**PF3D7_1105800 (Uncharacterized protein), Plasmodium falciparum**

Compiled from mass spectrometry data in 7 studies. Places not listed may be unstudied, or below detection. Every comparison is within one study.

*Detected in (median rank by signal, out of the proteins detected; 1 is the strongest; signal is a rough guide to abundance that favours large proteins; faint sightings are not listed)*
- gametocytes; #39 of 4300 (1 study)
- asexual blood stage (Plasmodium falciparum with Homo sapiens); #280 of 5900 (1 study)
- cultured cells; #230 of 3800 (2 studies, 170 to 300)
- stage V gametocytes; #230 of 2300 (1 study)
- cultured cells (Plasmodium falciparum with Homo sapiens); #250 of 2500 (1 study)

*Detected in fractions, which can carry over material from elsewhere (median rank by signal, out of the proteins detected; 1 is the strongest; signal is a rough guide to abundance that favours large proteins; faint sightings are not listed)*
- gametocytes, 35-45% sucrose fraction; #54 of 1700 (1 study)
- gametocytes, 45-60% sucrose fraction; #110 of 1700 (1 study)
- gametocytes, 25-35% sucrose fraction; #130 of 1600 (1 study)

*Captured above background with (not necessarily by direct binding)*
- probe 1590 pull-down vs DMSO control, in probe pull-downs from saponin-freed Plasmodium falciparum 3D7 blood-stage parasites: quantified only in probe 1590 (n=3)
- probe 1591 pull-down vs DMSO control, in probe pull-downs from saponin-freed Plasmodium falciparum 3D7 blood-stage parasites: quantified only in probe 1591 (n=3)